Title: Aedes aegypti 5575103 (Importin subunit alpha) [Q16PF9]

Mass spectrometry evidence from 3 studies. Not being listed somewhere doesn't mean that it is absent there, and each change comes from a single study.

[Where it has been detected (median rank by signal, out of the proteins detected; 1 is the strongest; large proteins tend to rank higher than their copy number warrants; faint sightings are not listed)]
• larva: rank 410 of 860 (1 study)
• testis (Aedes aegypti with Wolbachia pipientis): rank 700 of 2400 (1 study)
• Aag-2 cells: rank 890 of 1400 (1 study)

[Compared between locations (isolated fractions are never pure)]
• Aedes aegypti | early embryo vs testis | 12× lower (n=3)